Title: Proteome of Escherichia coli K-12 MG1655 grown anaerobically in BHI medium (1 to 417 of 1253)

Escherichia coli K-12 MG1655, a Gram-negative member of a simplified eight-strain human gut model, was grown on its own without bile acids. Cultures were kept anaerobic at 37 °C in yeast-hemin brain heart infusion medium. Pellets were taken after six hours and analysed by label-free proteomics.

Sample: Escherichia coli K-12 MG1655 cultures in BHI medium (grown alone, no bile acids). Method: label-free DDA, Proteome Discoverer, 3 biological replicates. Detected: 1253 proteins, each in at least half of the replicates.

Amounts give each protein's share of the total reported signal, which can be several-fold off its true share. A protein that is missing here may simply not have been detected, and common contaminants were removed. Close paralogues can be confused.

* tufA [P0CE47]  5.1%
* dps [P0ABT2]  4.2%
* adhE [P0A9Q7]  4.1%
* gapA [P0A9B2]  3.6%
* pflB [P09373]  3.4%
* eno [P0A6P9]  2.2%
* pgk [P0A799]  1.9%
* gadB [P69910]  1.5%
* dnaK [P0A6Y8]  1.3%
* groEL [P0A6F5]  1.2%
* aceE [P0AFG8]  1.1%
* ompA [P0A910]  1.1%
* wrbA [P0A8G6]  1%
* rpsA [P0AG67]  0.96%
* fusA [P0A6M8]  0.89%
* tsf [P0A6P1]  0.82%
* pykF [P0AD61]  0.81%
* tig [P0A850]  0.78%
* clpB [P63284]  0.75%
* rpsE [P0A7W1]  0.74%
* aspA [P0AC38]  0.69%
* rplA [P0A7L0]  0.68%
* rpsG [P02359]  0.67%
* rpsD [P0A7V8]  0.67%
* rplI [P0A7R1]  0.65%
* rpsC [P0A7V3]  0.64%
* fbaA [P0AB71]  0.6%
* ahpC [P0AE08]  0.6%
* lysU [P0A8N5]  0.58%
* ptsI [P08839]  0.58%
* rplE [P62399]  0.58%
* rpoC [P0A8T7]  0.57%
* rplD [P60723]  0.57%
* rpoB [P0A8V2]  0.56%
* rplV [P61175]  0.55%
* rplF [P0AG55]  0.54%
* rplJ [P0A7J3]  0.54%
* rpsB [P0A7V0]  0.53%
* pepD [P15288]  0.52%
* rplB [P60422]  0.51%
* rplC [P60438]  0.48%
* atpD [P0ABB4]  0.47%
* rplO [P02413]  0.46%
* gnd [P00350]  0.46%
* crr [P69783]  0.45%
* aceF [P06959]  0.45%
* fruB [P69811]  0.45%
* rplL [P0A7K2]  0.44%
* rpoA [P0A7Z4]  0.43%
* rpsJ [P0A7R5]  0.43%
* atpA [P0ABB0]  0.42%
* rpsF [P02358]  0.42%
* ttdA [P05847]  0.42%
* gpmI [P37689]  0.41%
* adiA [P28629]  0.4%
* tpiA [P0A858]  0.4%
* katG [P13029]  0.4%
* pfkA [P0A796]  0.4%
* pta [P0A9M8]  0.39%
* pgi [P0A6T1]  0.38%
* purA [P0A7D4]  0.38%
* rplM [P0AA10]  0.37%
* rpsM [P0A7S9]  0.36%
* pykA [P21599]  0.35%
* talB [P0A870]  0.35%
* lpdA [P0A9P0]  0.34%
* gatZ [P0C8J8]  0.34%
* rplY [P68919]  0.34%
* rplQ [P0AG44]  0.33%
* tktA [P27302]  0.32%
* rplS [P0A7K6]  0.31%
* ompC [P06996]  0.31%
* rplX [P60624]  0.31%
* ydfZ [P64463]  0.31%
* ackA [P0A6A3]  0.3%
* hns [P0ACF8]  0.3%
* ptsH [P0AA04]  0.29%
* rpsP [P0A7T3]  0.29%
* rplR [P0C018]  0.29%
* rplK [P0A7J7]  0.29%
* groES [P0A6F9]  0.28%
* udp [P12758]  0.28%
* ygiW [P0ADU5]  0.28%
* rpsN [P0AG59]  0.27%
* ttdB [P0AC35]  0.27%
* rpmD [P0AG51]  0.27%
* glyA [P0A825]  0.26%
* rplN [P0ADY3]  0.25%
* infB [P0A705]  0.25%
* htpG [P0A6Z3]  0.25%
* rpmC [P0A7M6]  0.25%
* hupA [P0ACF0]  0.24%
* rpsK [P0A7R9]  0.24%
* pnp [P05055]  0.23%
* metK [P0A817]  0.23%
* frdA [P00363]  0.22%
* rpsI [P0A7X3]  0.22%
* slp [P37194]  0.22%
* rplP [P0ADY7]  0.21%
* glnA [P0A9C5]  0.21%
* ppa [P0A7A9]  0.21%
* hldD [P67910]  0.2%
* hslU [P0A6H5]  0.2%
* rpmB [P0A7M2]  0.2%
* fabI [P0AEK4]  0.2%
* rpsS [P0A7U3]  0.2%
* hyaB [P0ACD8]  0.2%
* rpsU [P68679]  0.19%
* serS [P0A8L1]  0.19%
* manX [P69797]  0.19%
* cspC [P0A9Y6]  0.19%
* deoB [P0A6K6]  0.18%
* rpsH [P0A7W7]  0.18%
* tnaA [P0A853]  0.18%
* rpsT [P0A7U7]  0.18%
* ileS [P00956]  0.18%
* rho [P0AG30]  0.17%
* aspS [P21889]  0.17%
* glyS [P00961]  0.17%
* narG [P09152]  0.17%
* ansB [P00805]  0.17%
* gcvP [P33195]  0.17%
* deoC [P0A6L0]  0.17%
* rpsO [P0ADZ4]  0.17%
* rpmE [P0A7M9]  0.17%
* alaS [P00957]  0.16%
* uspG [P39177]  0.16%
* rpsQ [P0AG63]  0.16%
* deoD [P0ABP8]  0.16%
* speA [P21170]  0.16%
* gadA [P69908]  0.16%
* gpmA [P62707]  0.16%
* grpE [P09372]  0.16%
* slyB [P0A905]  0.15%
* ftnA [P0A998]  0.15%
* gatY [P0C8J6]  0.15%
* mdh [P61889]  0.15%
* dapD [P0A9D8]  0.15%
* rpmG [P0A7N9]  0.15%
* gltX [P04805]  0.15%
* guaB [P0ADG7]  0.15%
* thrS [P0A8M3]  0.15%
* ahpF [P35340]  0.15%
* rpsL [P0A7S3]  0.15%
* nusA [P0AFF6]  0.15%
* yccJ [P0AB14]  0.14%
* eda [P0A955]  0.14%
* bipA [P0DTT0]  0.14%
* proS [P16659]  0.13%
* clpA [P0ABH9]  0.13%
* rplU [P0AG48]  0.13%
* glpD [P13035]  0.13%
* adk [P69441]  0.13%
* cspE [P0A972]  0.13%
* lysS [P0A8N3]  0.13%
* iscS [P0A6B7]  0.13%
* fruK [P0AEW9]  0.13%
* pgl [P52697]  0.13%
* fabB [P0A953]  0.12%
* lon [P0A9M0]  0.12%
* gyrA [P0AES4]  0.12%
* accC [P24182]  0.12%
* oppA [P23843]  0.12%
* luxS [P45578]  0.12%
* hdeB [P0AET2]  0.12%
* hupB [P0ACF4]  0.12%
* ompX [P0A917]  0.12%
* metE [P25665]  0.12%
* ftsZ [P0A9A6]  0.12%
* ppc [P00864]  0.11%
* rpsR [P0A7T7]  0.11%
* asnS [P0A8M0]  0.11%
* pheS [P08312]  0.11%
* rne [P21513]  0.11%
* yahK [P75691]  0.11%
* rpmF [P0A7N4]  0.11%
* gcvT [P27248]  0.11%
* mtlD [P09424]  0.11%
* metG [P00959]  0.11%
* pyrG [P0A7E5]  0.11%
* skp [P0AEU7]  0.11%
* tpx [P0A862]  0.11%
* leuS [P07813]  0.11%
* pheT [P07395]  0.11%
* gadC [P63235]  0.11%
* deaD [P0A9P6]  0.1%
* fbaB [P0A991]  0.1%
* ppiB [P23869]  0.1%
* ddlA [P0A6J8]  0.1%
* uspD [P0AAB8]  0.1%
* cadA [P0A9H3]  0.099%
* fabG [P0AEK2]  0.097%
* yajQ [P0A8E7]  0.097%
* pckA [P22259]  0.097%
* acpP [P0A6A8]  0.096%
* upp [P0A8F0]  0.096%
* rplT [P0A7L3]  0.093%
* glmS [P17169]  0.092%
* icd [P08200]  0.092%
* galU [P0AEP3]  0.09%
* ppiC [P0A9L5]  0.089%
* grcA [P68066]  0.089%
* prs [P0A717]  0.088%
* valS [P07118]  0.087%
* kbp [P0ADE6]  0.087%
* kdsA [P0A715]  0.087%
* guaA [P04079]  0.086%
* dacA [P0AEB2]  0.085%
* secB [P0AG86]  0.085%
* dhaM [P37349]  0.085%
* uspA [P0AED0]  0.084%
* osmE [P0ADB1]  0.083%
* pfkB [P06999]  0.083%
* modA [P37329]  0.083%
* tolC [P02930]  0.083%
* proV [P14175]  0.082%
* yqhD [Q46856]  0.082%
* ribB [P0A7J0]  0.082%
* sodB [P0AGD3]  0.081%
* fabD [P0AAI9]  0.081%
* uxaC [P0A8G3]  0.08%
* frdB [P0AC47]  0.08%
* gldA [P0A9S5]  0.079%
* rbsB [P02925]  0.079%
* rpmA [P0A7L8]  0.078%
* fucO [P0A9S1]  0.078%
* secA [P10408]  0.078%
* polA [P00582]  0.078%
* mukE [P22524]  0.076%
* glpK [P0A6F3]  0.076%
* raiA [P0AD49]  0.075%
* glnH [P0AEQ3]  0.075%
* gcvH [P0A6T9]  0.075%
* yfbU [P0A8W8]  0.075%
* rplW [P0ADZ0]  0.075%
* tyrS [P0AGJ9]  0.075%
* arcA [P0A9Q1]  0.074%
* ydfG [P39831]  0.074%
* frmA [P25437]  0.074%
* ivy [P0AD59]  0.074%
* selD [P16456]  0.072%
* galK [P0A6T3]  0.072%
* trxA [P0AA25]  0.072%
* uspE [P0AAC0]  0.072%
* hisG [P60757]  0.071%
* infC [P0A707]  0.07%
* mreB [P0A9X4]  0.07%
* zapB [P0AF36]  0.068%
* yeeN [P0A8A2]  0.068%
* accA [P0ABD5]  0.067%
* glsA1 [P77454]  0.067%
* yfeX [P76536]  0.066%
* atpH [P0ABA4]  0.066%
* hybC [P0ACE0]  0.066%
* atpG [P0ABA6]  0.066%
* ftsH [P0AAI3]  0.065%
* clpP [P0A6G7]  0.065%
* nfsB [P38489]  0.064%
* hisI [P06989]  0.063%
* ridA [P0AF93]  0.063%
* cbpA [P36659]  0.062%
* atpF [P0ABA0]  0.062%
* cdd [P0ABF6]  0.062%
* hdhA [P0AET8]  0.061%
* glnS [P00962]  0.061%
* pepN [P04825]  0.061%
* stpA [P0ACG1]  0.061%
* frr [P0A805]  0.06%
* tolB [P0A855]  0.059%
* surA [P0ABZ6]  0.059%
* trpS [P00954]  0.059%
* clpX [P0A6H1]  0.058%
* bfr [P0ABD3]  0.058%
* csrA [P69913]  0.058%
* degP [P0C0V0]  0.058%
* bamA [P0A940]  0.058%
* gyrB [P0AES6]  0.058%
* zwf [P0AC53]  0.057%
* galF [P0AAB6]  0.057%
* ribE [P61714]  0.057%
* maoP [P0ADN2]  0.057%
* aspC [P00509]  0.056%
* prfB [P07012]  0.056%
* dksA [P0ABS1]  0.056%
* rpiA [P0A7Z0]  0.056%
* recA [P0A7G6]  0.056%
* sra [P68191]  0.055%
* aceA [P0A9G6]  0.055%
* ompT [P09169]  0.055%
* rpoZ [P0A800]  0.055%
* rpoD [P00579]  0.055%
* glmM [P31120]  0.054%
* ftsY [P10121]  0.054%
* ldhA [P52643]  0.054%
* hycE [P16431]  0.054%
* ydgA [P77804]  0.053%
* sseA [P31142]  0.053%
* talA [P0A867]  0.053%
* trxB [P0A9P4]  0.052%
* nadE [P18843]  0.052%
* hisC [P06986]  0.051%
* gor [P06715]  0.051%
* fkpA [P45523]  0.051%
* mdoG [P33136]  0.051%
* nusG [P0AFG0]  0.05%
* yeaD [P39173]  0.05%
* cysK [P0ABK5]  0.05%
* poxB [P07003]  0.05%
* yggE [P0ADS6]  0.05%
* rfbB [P37759]  0.05%
* gatB [P37188]  0.049%
* maeA [P26616]  0.049%
* greA [P0A6W5]  0.048%
* slyD [P0A9K9]  0.048%
* fabF [P0AAI5]  0.048%
* ihfA [P0A6X7]  0.047%
* rpmH [P0A7P5]  0.047%
* dkgA [Q46857]  0.047%
* preA [P25889]  0.047%
* minD [P0AEZ3]  0.047%
* nikA [P33590]  0.046%
* der [P0A6P5]  0.046%
* yqjD [P64581]  0.045%
* narH [P11349]  0.045%
* wzzB [P76372]  0.045%
* fumB [P14407]  0.045%
* ihfB [P0A6Y1]  0.045%
* pgm [P36938]  0.044%
* gatA [P69828]  0.044%
* ynjE [P78067]  0.044%
* ybjQ [P0A8C1]  0.044%
* ydgH [P76177]  0.043%
* def [P0A6K3]  0.043%
* gltB [P09831]  0.043%
* rfbA [P37744]  0.043%
* hisD [P06988]  0.042%
* tsx [P0A927]  0.042%
* rraA [P0A8R0]  0.042%
* pepT [P29745]  0.042%
* fabA [P0A6Q3]  0.041%
* nuoB [P0AFC7]  0.041%
* pepB [P37095]  0.04%
* fldA [P61949]  0.04%
* miaB [P0AEI1]  0.04%
* purB [P0AB89]  0.04%
* elbB [P0ABU5]  0.04%
* grxD [P0AC69]  0.039%
* ychF [P0ABU2]  0.039%
* ppiD [P0ADY1]  0.039%
* cspA [P0A9X9]  0.039%
* gss [P0AES0]  0.039%
* ybiS [P0AAX8]  0.038%
* purC [P0A7D7]  0.038%
* fdoG [P32176]  0.038%
* ettA [P0A9W3]  0.038%
* ffh [P0AGD7]  0.038%
* menB [P0ABU0]  0.037%
* bamD [P0AC02]  0.037%
* kbl [P0AB77]  0.037%
* mdtE [P37636]  0.037%
* ynhG [P76193]  0.036%
* ygfZ [P0ADE8]  0.036%
* hdeA [P0AES9]  0.036%
* fabH [P0A6R0]  0.036%
* nuoC [P33599]  0.036%
* moaB [P0AEZ9]  0.036%
* accD [P0A9Q5]  0.035%
* map [P0AE18]  0.035%
* nuoG [P33602]  0.035%
* serC [P23721]  0.035%
* gshB [P04425]  0.035%
* secD [P0AG90]  0.034%
* preT [P76440]  0.034%
* acuI [P26646]  0.034%
* hchA [P31658]  0.033%
* narL [P0AF28]  0.033%
* infA [P69222]  0.033%
* hisS [P60906]  0.032%
* ribC [P0AFU8]  0.032%
* dapA [P0A6L2]  0.032%
* glyQ [P00960]  0.032%
* lepA [P60785]  0.032%
* hinT [P0ACE7]  0.032%
* asnA [P00963]  0.032%
* nirB [P08201]  0.031%
* elaB [P0AEH5]  0.031%
* copA [Q59385]  0.031%
* lptA [P0ADV1]  0.031%
* ompR [P0AA16]  0.031%
* rluD [P33643]  0.031%
* glf [P37747]  0.03%
* rluB [P37765]  0.03%
* proQ [P45577]  0.03%
* argS [P11875]  0.03%
* sspA [P0ACA3]  0.03%
* pepE [P0A7C6]  0.029%
* hldE [P76658]  0.029%
* hemL [P23893]  0.029%
* iscU [P0ACD4]  0.029%
* pyrC [P05020]  0.029%
* fabZ [P0A6Q6]  0.029%
* pntA [P07001]  0.028%
* phoP [P23836]  0.028%
* prlC [P27298]  0.028%
* grxC [P0AC62]  0.028%
* uxuA [P24215]  0.028%
* nfuA [P63020]  0.028%
* yecF [P0AD07]  0.028%
* yjbJ [P68206]  0.027%
* dmsA [P18775]  0.027%
* atpC [P0A6E6]  0.027%
* ispG [P62620]  0.027%
* suhB [P0ADG4]  0.027%
* prfC [P0A7I4]  0.027%
* hemB [P0ACB2]  0.027%
* ybjP [P75818]  0.027%
* maeB [P76558]  0.027%

Alongside elongation factor Tu, the top of the list holds fermentation enzymes typical of anaerobic E. coli: the bifunctional aldehyde-alcohol dehydrogenase AdhE, pyruvate formate-lyase and glycolytic enzymes. The DNA-protection protein Dps and glutamate decarboxylase are also abundant; both are usually associated with stationary phase or acid stress.